# Akkermansia muciniphila rho (Transcription termination factor Rho) [B2UQ10]

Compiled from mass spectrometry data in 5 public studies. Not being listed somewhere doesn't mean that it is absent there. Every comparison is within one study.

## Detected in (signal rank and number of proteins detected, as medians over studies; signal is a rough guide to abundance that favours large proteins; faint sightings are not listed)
cultured cells	rank 100 of 1400 (3 studies, 95 to 700)
feces (Mus musculus with Bacteroides caecimuris with Akkermansia muciniphila)	rank 2200 of 3900 (1 study)

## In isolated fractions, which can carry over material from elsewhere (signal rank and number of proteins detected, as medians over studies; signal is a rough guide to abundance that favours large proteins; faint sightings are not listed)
cultured cells, extracellular vesicles	rank 140 of 1200 (1 study)

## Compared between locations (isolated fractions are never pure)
secreted fractions of Akkermansia muciniphila culture medium; extracellular vesicles vs EV-free supernatant: 23x higher (n=3)